# ZNF606 Zinc finger protein 606, Homo sapiens

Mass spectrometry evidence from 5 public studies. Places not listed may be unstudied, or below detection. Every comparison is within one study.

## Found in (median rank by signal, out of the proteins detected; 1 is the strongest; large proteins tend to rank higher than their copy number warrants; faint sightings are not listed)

D283 Med cells  #6100 of 9600 (1 study)
Merkel cell carcinoma xenograft tumor (Homo sapiens with Mus musculus)  #7300 of 11000 (1 study)

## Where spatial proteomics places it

nucleus  NCI-H1975 cells, NCI-H2009 cells

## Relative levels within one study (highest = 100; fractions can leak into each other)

Kasumi-9 cells 100, MOLT-14 cells 99, P12-ICHIKAWA cells 97, LC4-1 cells 91, down to Jurkat cells 12

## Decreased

primary B cells isolated from human peripheral blood and cultured; EBV infection (4 days) vs uninfected: 1.5-fold (n=3)
primary B cells isolated from human peripheral blood and cultured; EBV infection (7 days) vs uninfected: 2.4-fold (n=3)
primary B cells isolated from human peripheral blood and cultured; EBV infection (14 days) vs uninfected: 2.1-fold (n=3)